## ppat-1 (Amidophosphoribosyltransferase) in Caenorhabditis elegans

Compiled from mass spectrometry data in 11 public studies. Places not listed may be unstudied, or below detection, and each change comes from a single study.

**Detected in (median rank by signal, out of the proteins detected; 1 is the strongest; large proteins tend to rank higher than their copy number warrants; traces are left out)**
- young adult; rank 2200 of 5400 (1 study)
- whole organism; rank 2200 of 5100 (3 studies, 1800 to 3100)
- whole animal; rank 2500 of 5000 (3 studies, 2000 to 3400)
- whole body; rank 2900 of 5100 (3 studies, 2600 to 3500)

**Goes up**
- daf-2(e1370) vs wild type, both at day 15 of adulthood, in whole adult C. elegans worms: 3.4-fold (n=4)

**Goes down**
- day 6 vs day 0, wild type, in insoluble protein aggregates from Caenorhabditis elegans: quantified only in wt D0 (n=3)
- ufd-3 mutant vs wild type, in whole Caenorhabditis elegans worms: 2-fold (n=3)
- day 15 vs day 1 of adulthood, wild type, in whole adult C. elegans worms: 5.4-fold (n=4)
- adult day 12 vs adult day 2, both control RNAi, in whole adult Caenorhabditis elegans worms fed E. coli HT115: 2.6-fold (n=5)
- metformin (100 mM) vs untreated, in wild-type worms, in whole wild-type Caenorhabditis elegans worms grown on E. coli: 1.6-fold (n=3)